Title: TMEM106A (Transmembrane protein 106A) in Bos taurus

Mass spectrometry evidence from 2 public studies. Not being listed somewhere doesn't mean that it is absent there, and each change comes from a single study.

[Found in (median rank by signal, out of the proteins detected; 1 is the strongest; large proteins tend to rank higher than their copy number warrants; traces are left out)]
8-12 cell embryo [rank 820 of 1600 (1 study)]
embryo [rank 1100 of 1700 (1 study)]
4-6 cell embryo [rank 1100 of 1600 (1 study)]

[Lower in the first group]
blastocyst vs 8-12 cell stage, in pools of 4 in vivo-developed embryos from Holstein donor cows: 6.3-fold (n=4)